Pleurotus ostreatus PLEOSDRAFT_1114456 – Pyr_redox_2 domain-containing protein

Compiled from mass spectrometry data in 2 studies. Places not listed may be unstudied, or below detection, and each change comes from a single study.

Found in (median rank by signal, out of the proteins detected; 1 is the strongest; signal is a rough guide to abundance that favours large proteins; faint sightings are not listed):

- cultured cells: no. 1100 of 3500 (2 studies, 850 to 1300)

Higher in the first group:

- xylose only vs glucose only as carbon source — Pleurotus ostreatus mycelium grown in submerged culture — 2x (n=2)
- 30% glucose/70% xylose vs glucose only as carbon source — Pleurotus ostreatus mycelium grown in submerged culture — 1.5x (n=2)